Title: Macaca fascicularis Short chain dehydrogenase/reductase family 39U member 1 (SDR39U1)

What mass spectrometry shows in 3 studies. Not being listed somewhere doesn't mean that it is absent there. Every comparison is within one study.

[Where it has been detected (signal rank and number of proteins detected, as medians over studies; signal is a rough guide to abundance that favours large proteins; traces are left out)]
- spinal cord | no. 2700 of 5200 (1 study)
- cerebral cortex | no. 3200 of 5300 (1 study)
- liver | no. 3000 of 4300 (1 study)

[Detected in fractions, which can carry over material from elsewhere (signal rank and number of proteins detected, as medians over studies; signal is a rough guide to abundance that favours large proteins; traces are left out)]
- cerebral cortex, synaptosomes | no. 660 of 7900 (1 study)